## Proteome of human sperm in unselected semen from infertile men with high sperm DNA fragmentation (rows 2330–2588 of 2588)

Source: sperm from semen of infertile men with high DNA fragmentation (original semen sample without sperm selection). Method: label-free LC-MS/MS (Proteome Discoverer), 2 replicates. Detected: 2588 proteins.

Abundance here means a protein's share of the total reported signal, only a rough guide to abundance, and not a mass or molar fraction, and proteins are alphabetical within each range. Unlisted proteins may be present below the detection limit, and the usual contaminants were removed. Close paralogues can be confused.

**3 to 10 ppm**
ABCD3 (ATP-binding cassette sub-family D member 3) [A0A3B3ITW3]; ABHD16B (ABHD16B) [Q9H3Z7]; ACAA1 (3-ketoacyl-CoA thiolase, peroxisomal) [P09110]; ACP5 (Tartrate-resistant acid phosphatase type 5) [K7EJD9]; AGT (Angiotensinogen) [A0A7P0T9S6]; ALKBH7 (Alpha-ketoglutarate-dependent dioxygenase alkB homolog 7, mitochondrial) [M0QZI0]; AMY1C (Alpha-amylase) [A0A804HHZ3]; ARFGEF1 (Brefeldin A-inhibited guanine nucleotide-exchange protein 1) [Q9Y6D6]; ARMC8 (Armadillo repeat-containing protein 8) [Q8IUR7]; ASPSCR1 (Tether-containing UBX domain for GLUT4) [J3KRG1]; ATAD5 (ATPase family AAA domain-containing protein 5) [Q96QE3]; ATP4A (Potassium-transporting ATPase alpha chain 1) [P20648]; ATXN3L (Ataxin-3-like protein) [Q9H3M9]; BCAM (Basal cell adhesion molecule) [A0A087WXM8]; BTD (Biotinidase) [P43251]; CAND2 (Cullin-associated NEDD8-dissociated protein 2) [O75155]; CARTPT (Cocaine- and amphetamine-regulated transcript protein) [Q16568]; CD81 (Tetraspanin) [E9PRJ8].
CFI (Complement factor I) [P05156]; CIAPIN1 (Anamorsin) [Q6FI81]; CLSTN1 (Calsyntenin-1) [O94985]; COG4 (Conserved oligomeric Golgi complex subunit 4) [J3KNI1]; CPNE1 (Copine-1) [B0QZ18]; CPQ (Carboxypeptidase Q) [Q9Y646]; CT47C1 (Cancer/testis antigen family 47 member C1) [A0A0U1RQG5]; CXorf66 (Uncharacterized protein CXorf66) [Q5JRM2]; DHRS7B (Dehydrogenase/reductase SDR family member 7B) [A0A0C4DGQ8]; DIS3L2 (DIS3-like exonuclease 2) [Q8IYB7]; DISP1 (Protein dispatched homolog 1) [Q96F81]; DLGAP5 (Disks large-associated protein 5) [Q15398]; DMBT1 (Scavenger receptor cysteine-rich domain-containing protein DMBT1) [Q9UGM3]; DNAI7 (Dynein axonemal intermediate chain 7) [F8W8F9]; DNM1L (Dynamin-1-like protein) [O00429]; DYNLT1 (Dynein light chain Tctex-type 1) [P63172]; EEA1 (Early endosome antigen 1) [Q15075]; EFCAB10 (EF-hand calcium-binding domain-containing protein 10) [J3KR48].
EFTUD2 (116 kDa U5 small nuclear ribonucleoprotein component) [Q15029]; EIF3H (Eukaryotic translation initiation factor 3 subunit H) [B3KS98]; EIF5 (Eukaryotic translation initiation factor 5) [P55010]; EML2 (Echinoderm microtubule-associated protein-like 2) [O95834]; EPHX1 (Epoxide hydrolase 1) [P07099]; EXOG (Nuclease EXOG, mitochondrial) [Q9Y2C4]; FAM166A (Protein FAM166A) [C9JBW9]; FUT8 (Alpha-(1,6)-fucosyltransferase) [G3XAD2]; GABARAPL1 (Gamma-aminobutyric acid receptor-associated protein-like 1) [F5GZY7]; GALNT1 (Polypeptide N-acetylgalactosaminyltransferase 1) [Q10472]; GALNT3 (Polypeptide N-acetylgalactosaminyltransferase 3) [Q14435]; GBF1 (Golgi-specific brefeldin A-resistance guanine nucleotide exchange factor 1) [Q92538]; GCA (Grancalcin) [P28676]; GFER (FAD-linked sulfhydryl oxidase ALR) [P55789]; GFM2 (Ribosome-releasing factor 2, mitochondrial) [Q969S9]; GGACT (Gamma-glutamylaminecyclotransferase) [Q9BVM4]; GLRX5 (Glutaredoxin-related protein 5, mitochondrial) [Q86SX6]; GRPEL1 (GrpE protein homolog 1, mitochondrial) [Q9HAV7].
GSTM5 (Glutathione S-transferase) [A0A3B3IRM5]; HNRNPD (Heterogeneous nuclear ribonucleoprotein D0) [H0Y8G5]; HSPA14 (Heat shock 70 kDa protein 14) [Q0VDF9]; HSPA6 (Heat shock 70 kDa protein 6) [P17066]; ICAM1 (Intercellular adhesion molecule 1) [P05362]; IDH3G (Isocitrate dehydrogenase) [E7EQB8]; INHBB (Inhibin beta B chain) [P09529]; IPO13 (Importin-13) [O94829]; JAGN1 (Protein jagunal homolog 1) [Q8N5M9]; KANK2 (KN motif and ankyrin repeat domain-containing protein 2) [Q63ZY3]; KIF13B (Kinesin-like protein KIF13B) [Q9NQT8]; KLK5 (Kallikrein-5) [M0QXX2]; KLK9 (Kallikrein-9) [Q9UKQ9]; LEMD1 (LEM domain-containing protein 1) [Q68G75]; LIFR (Leukemia inhibitory factor receptor) [P42702]; LMO7 (LIM domain only protein 7) [E9PMT2]; LSM6 (U6 snRNA-associated Sm-like protein LSm6) [P62312]; LYZL6 (Lysozyme-like protein 6) [O75951].
MANBA (Beta-mannosidase) [O00462]; MATR3 (Matrin-3) [A8MXP9]; MEX3D (RNA-binding protein MEX3D) [Q86XN8]; MPC2 (Mitochondrial pyruvate carrier) [Q5R3B4]; MSN (Moesin) [P26038]; MYO16 (Unconventional myosin-XVI) [Q9Y6X6]; MYO3B (Myosin-IIIb) [Q8WXR4]; NAP1L1 (Nucleosome assembly protein 1-like 1) [F8VV59]; NDUFAF2 (NADH dehydrogenase [ubiquinone] 1 alpha subcomplex assembly factor 2) [Q8N183]; NDUFB9 (NADH dehydrogenase [ubiquinone] 1 beta subcomplex subunit 9) [Q9Y6M9]; NDUFC2 (NADH dehydrogenase [ubiquinone] 1 subunit C2) [E9PRJ5]; NDUFS6 (NADH dehydrogenase [ubiquinone] iron-sulfur protein 6, mitochondrial) [O75380]; NEFH (Neurofilament heavy polypeptide) [P12036]; NOL3 (Nucleolar protein 3) [H3BUN4]; NOTCH2NLC (Notch homolog 2 N-terminal-like protein C) [P0DPK4]; NPTN (Neuroplastin) [Q9Y639]; NUDCD1 (NudC domain-containing protein 1) [Q96RS6]; NUDT16 (U8 snoRNA-decapping enzyme) [Q96DE0].
OLA1 (Obg-like ATPase 1) [Q9NTK5]; PDGFA (Platelet-derived growth factor subunit A) [P04085]; PIK3C3 (Phosphatidylinositol 3-kinase catalytic subunit type 3) [A8MYT4]; PINLYP (phospholipase A2 inhibitor and Ly6/PLAUR domain-containing protein) [A6NC86]; PKLR (Pyruvate kinase PKLR) [P30613]; PNPLA6 (Patatin-like phospholipase domain-containing protein 6) [A0A384DVU0]; PRSS21 (Testisin) [Q9Y6M0]; PRXL2A (Peroxiredoxin-like 2A) [Q9BRX8]; PSMG1 (Proteasome assembly chaperone 1) [O95456]; PSPC1 (Paraspeckle component 1) [X6RDA4]; PTDSS2 (Phosphatidylserine synthase 2) [Q9BVG9]; PTGR1 (Prostaglandin reductase 1) [Q14914]; RAB13 (Ras-related protein Rab-13) [P51153]; RABL3 (Rab-like protein 3) [Q5HYI8]; RDX (Radixin) [A0A2R8Y5S7]; RFFL (E3 ubiquitin-protein ligase rififylin) [Q8WZ73]; RGPD5 (RANBP2-like and GRIP domain-containing protein 5/6) [Q99666]; RPAP1 (RNA polymerase II-associated protein 1) [H3BRE8].
RPL32 (60S ribosomal protein L32) [D3YTB1]; RPL35A (Large ribosomal subunit protein eL33) [P18077]; RRAS (Ras-related protein R-Ras) [P10301]; SATL1 (Spermidine/spermine N(1)-acetyltransferase-like protein 1) [A0A2R8YFQ0]; SAXO5 (Stabilizer of axonemal microtubules 5) [Q8NA69]; SCAPER (S phase cyclin A-associated protein in the endoplasmic reticulum) [Q9BY12]; SDF4 (45 kDa calcium-binding protein) [A0A5F9UP49]; SEC61A1 (Protein transport protein Sec61 subunit alpha isoform 1) [B4DR61]; SELENOP (Selenoprotein P) [P49908]; SERPINB8 (Serpin B8) [P50452]; SKIC8 (Superkiller complex protein 8) [Q9GZS3]; SLC25A42 (Mitochondrial coenzyme A transporter SLC25A42) [Q86VD7]; SLFNL1 (Schlafen-like protein 1) [A0A8I5KYI0]; SLX4 (Structure-specific endonuclease subunit SLX4) [Q8IY92]; SMCP (Sperm mitochondrial-associated cysteine-rich protein) [P49901]; SMPD2 (Sphingomyelin phosphodiesterase 2) [O60906]; SNX3 (Sorting nexin-3) [O60493]; SNX5 (Sorting nexin-5) [Q9Y5X3].
SNX8 (Sorting nexin-8) [Q9Y5X2]; SPAG4 (Sperm-associated antigen 4 protein) [A0A7P0Z4G5]; SPCS1 (Signal peptidase complex subunit 1) [A0A5F9YFS9]; SRPRA (Signal recognition particle receptor subunit alpha) [P08240]; SSR1 (Translocon-associated protein subunit alpha) [C9J3L8]; STT3B (Dolichyl-diphosphooligosaccharide--protein glycosyltransferase subunit STT3B) [Q8TCJ2]; SYAP1 (Synapse-associated protein 1) [Q96A49]; TBCA (Tubulin-specific chaperone A) [O75347]; TFF3 (Trefoil factor 3) [Q07654]; THOC2 (THO complex subunit 2) [Q8NI27]; TJP2 (Tight junction protein ZO-2) [A0A3B3IU51]; TP53I3 (Quinone oxidoreductase PIG3) [Q53FA7]; TSG101 (Tumor susceptibility gene 101 protein) [F5H442]; TSPAN6 (Tetraspanin-6) [O43657]; TXNDC12 (Thioredoxin domain-containing protein 12) [O95881]; TXNRD2 (Thioredoxin-disulfide reductase) [A0A182DWF2]; UBAC1 (Ubiquitin-associated domain-containing protein 1) [Q9BSL1]; USP4 (Ubiquitin carboxyl-terminal hydrolase 4) [Q13107].
VCL (Vinculin) [P18206]; VCPIP1 (Deubiquitinating protein VCPIP1) [Q96JH7]; VKORC1L1 (Vitamin K epoxide reductase complex subunit 1-like protein 1) [Q8N0U8]; WBP2NL (Postacrosomal sheath WW domain-binding protein) [F8WDR4]; WDR35 (WD repeat-containing protein 35) [Q9P2L0]; YKT6 (Synaptobrevin homolog YKT6) [O15498]; ZBTB43 (Zinc finger and BTB domain-containing protein 43) [Q5JU97].

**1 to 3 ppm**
ABCG2 (Broad substrate specificity ATP-binding cassette transporter ABCG2) [Q9UNQ0]; ACOX1 (Peroxisomal acyl-coenzyme A oxidase 1) [Q15067]; APPL1 (DCC-interacting protein 13-alpha) [Q9UKG1]; BAIAP2 (Brain-specific angiogenesis inhibitor 1-associated protein 2) [I3L4C2]; BPIFA1 (BPI fold-containing family A member 1) [Q9NP55]; BSG (Basigin) [A0A7P0TB04]; BZW1 (eIF5-mimic protein 2) [C9IZ80]; C19orf18 (Uncharacterized protein C19orf18) [Q8NEA5]; CAB39 (Calcium-binding protein 39) [Q9Y376]; CALU (Calumenin) [O43852]; CAPZA2 (F-actin-capping protein subunit alpha-2) [P47755]; CARHSP1 (Calcium-regulated heat-stable protein 1) [Q9Y2V2]; CATSPERB (Cation channel sperm-associated auxiliary subunit beta) [Q9H7T0].
CD46 (Membrane cofactor protein) [P15529]; CFAP107 (Protein CFAP107) [Q5VUY5]; CFAP126 (Protein Flattop) [Q5VTH2]; CFAP206 (Cilia- and flagella-associated protein 206) [Q8IYR0]; CLIC3 (Chloride intracellular channel protein 3) [O95833]; COG3 (Conserved oligomeric Golgi complex subunit 3) [Q96JB2]; COL6A6 (Collagen alpha-6(VI) chain) [A6NMZ7]; CYBB (NADPH oxidase 2) [P04839]; DNAJC10 (DnaJ homolog subfamily C member 10) [A0A7P0TAQ9]; DNAJC13 (DnaJ homolog subfamily C member 13) [O75165]; DRC7 (Dynein regulatory complex subunit 7) [Q8IY82]; EFL1 (Elongation factor-like GTPase 1) [Q7Z2Z2]; ENPP3 (Ectonucleotide pyrophosphatase/phosphodiesterase family member 3) [O14638].
EPS8L1 (Epidermal growth factor receptor kinase substrate 8-like protein 1) [B4DKV7]; FLOT1 (Flotillin-1) [O75955]; GCDH (Glutaryl-CoA dehydrogenase, mitochondrial) [Q92947]; GCLM (Glutamate--cysteine ligase regulatory subunit) [P48507]; GMPR (GMP reductase 1) [P36959]; GOT1L1 (Putative aspartate aminotransferase, cytoplasmic 2) [Q8NHS2]; GSDMA (Gasdermin-A) [Q96QA5]; GSTM2 (Glutathione S-transferase) [F6XZQ7]; HMGB2 (High mobility group protein B2) [P26583]; IFT172 (Intraflagellar transport protein 172 homolog) [Q9UG01]; KCNU1 (Potassium channel subfamily U member 1) [A8MYU2]; LARS2 (Leucine--tRNA ligase) [E9PHM2]; LRRC37A2 (Leucine-rich repeat-containing protein 37A2) [A0A0G2JP19].
LRRC8B (Volume-regulated anion channel subunit LRRC8B) [A0A7I2RK03]; MAST2 (Non-specific serine/threonine protein kinase) [A0A669KBJ4]; MCCC2 (Methylcrotonoyl-CoA carboxylase) [A0A804HJL2]; NAAA (N-acylethanolamine-hydrolyzing acid amidase) [Q02083]; NADK2 (NAD kinase 2, mitochondrial) [Q4G0N4]; NAGLU (Alpha-N-acetylglucosaminidase) [P54802]; NCKAP1L (Nck-associated protein 1-like) [P55160]; NDUFA7 (NADH dehydrogenase [ubiquinone] 1 alpha subcomplex subunit 7) [O95182]; NEDD4L (E3 ubiquitin-protein ligase) [A0A6Q8PFI7]; NEURL4 (Neuralized-like protein 4) [Q96JN8]; NHLRC2 (NHL repeat-containing protein 2) [Q8NBF2]; NUPR2 (Nuclear protein 2) [A6NF83]; PATE3 (Prostate and testis expressed protein 3) [B3GLJ2].
PELO (Protein pelota homolog) [Q9BRX2]; PHOSPHO1 (Phosphoethanolamine/phosphocholine phosphatase) [Q8TCT1]; PIGO (GPI ethanolamine phosphate transferase 3, catalytic subunit) [Q8TEQ8]; PLS1 (Plastin-1) [Q14651]; RAB6D (Ras-related protein Rab-6D) [Q53S08]; RANBP9 (Ran-binding protein 9) [Q96S59]; REG3G (Regenerating islet-derived protein 3-gamma) [Q6UW15]; RELCH (RAB11-binding protein RELCH) [A0A2R8Y566]; SEMA3B (Semaphorin-3B) [A0A0C4DGV8]; SERINC3 (Serine incorporator 3) [Q13530]; SKIC3 (Superkiller complex protein 3) [Q6PGP7]; SLC44A4 (Choline transporter-like protein 4) [Q53GD3]; SLC4A1 (Band 3 anion transport protein) [P02730].
SPATA17 (Spermatogenesis-associated protein 17) [Q96L03]; STYXL2 (Serine/threonine/tyrosine-interacting-like protein 2) [Q5VZP5]; SURF4 (Surfeit locus protein 4) [O15260]; TAS1R2 (Taste receptor type 1 member 2) [Q8TE23]; TBC1D8B (TBC1 domain family member 8B) [D6RFZ2]; TEX53 (Testis-expressed protein 53) [A0A1B0GU33]; TMEM177 (Transmembrane protein 177) [Q53S58]; TMOD3 (Tropomodulin-3) [Q9NYL9]; TPMT (Thiopurine S-methyltransferase) [P51580]; TTC12 (Tetratricopeptide repeat protein 12) [Q9H892]; UAP1L1 (UDP-N-acetylhexosamine pyrophosphorylase-like protein 1) [Q3KQV9]; WDR11 (WD repeat-containing protein 11) [Q9BZH6]; WDR64 (WD repeat-containing protein 64) [B1ANS9].
YBX1 (Y-box-binding protein 1) [H0Y449]; YOD1 (Ubiquitin thioesterase OTU1) [Q5VVQ6].

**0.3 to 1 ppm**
CEP192 (Centrosomal protein of 192 kDa) [K7ELX0]; CIT (Citron Rho-interacting kinase) [O14578]; CRYBG1 (Beta/gamma crystallin domain-containing protein 1) [Q9Y4K1]; DXO (Decapping and exoribonuclease protein) [O77932]; GEMIN2 (Gem-associated protein 2) [O14893]; GNA11 (Guanine nucleotide-binding protein subunit alpha-11) [P29992]; LARP1B (La-related protein 1B) [A0A3B3ISF0]; LYPD3 (Ly6/PLAUR domain-containing protein 3) [O95274]; NEDD8 (Ubiquitin-like protein NEDD8) [Q15843]; NUP160 (Nuclear pore complex protein Nup160) [Q12769]; OGFOD2 (2-oxoglutarate and iron-dependent oxygenase domain-containing protein 2) [Q6N063]; PGM2 (Phosphopentomutase) [Q96G03]; PRM2 (Protamine-2) [P04554].
PTGES2 (Prostaglandin E synthase 2) [A0A7I2V5X6]; RNF123 (E3 ubiquitin-protein ligase RNF123) [Q5XPI4]; RTRAF (RNA transcription, translation and transport factor protein) [H0YJB9]; SPTBN1 (Spectrin beta chain, non-erythrocytic 1) [Q01082]; TOR2A (Torsin-2A) [Q5JU69]; TTC38 (Tetratricopeptide repeat protein 38) [Q5R3I4]; ZZEF1 (Zinc finger ZZ-type and EF-hand domain-containing protein 1) [O43149].

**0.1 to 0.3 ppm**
CD109 (CD109 antigen) [Q6YHK3]; COG7 (Conserved oligomeric Golgi complex subunit 7) [P83436]; PSME2 (Proteasome activator complex subunit 2) [A0A087X1Z3]; RNF138 (E3 ubiquitin-protein ligase RNF138) [Q8WVD3]; SPEF2 (Sperm flagellar protein 2) [A0A1B0GWD8]; STK33 (Serine/threonine-protein kinase 33) [Q9BYT3]; TCTN3 (Tectonic-3) [A0A7P0T8X6].

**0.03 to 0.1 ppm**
PDCD11 (Protein RRP5 homolog) [Q14690].